## BNA1 (3-hydroxyanthranilate 3,4-dioxygenase), Candida albicans

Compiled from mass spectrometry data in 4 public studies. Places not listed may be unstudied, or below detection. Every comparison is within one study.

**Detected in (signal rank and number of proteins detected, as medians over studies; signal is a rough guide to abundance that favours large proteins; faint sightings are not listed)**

cultured cells  no. 1400 of 3600 (3 studies, 640 to 2100)
bone marrow-derived macrophages (Mus musculus with Candida albicans)  no. 4300 of 9300 (1 study)

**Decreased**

Candida albicans SC5314 cells | Lee medium vs YNB minimal medium | 2.4x (n=4)
Candida albicans SC5314 cells | Spider medium vs YNB minimal medium | 2.6x (n=4)